**Arabidopsis thaliana ZCW7 (ZCW7) [Q9SLT8]**

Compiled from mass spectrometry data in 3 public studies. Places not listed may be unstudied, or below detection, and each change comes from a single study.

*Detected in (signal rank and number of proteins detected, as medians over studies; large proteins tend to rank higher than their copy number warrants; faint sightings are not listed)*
  whole plant  no. 3700 of 10000 (1 study)
  seed  no. 4700 of 7800 (1 study)

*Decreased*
  var1-1 mutant vs wild type, under cold stress at 12 °C — whole Arabidopsis thaliana plants — quantified only in WT cold (n=3)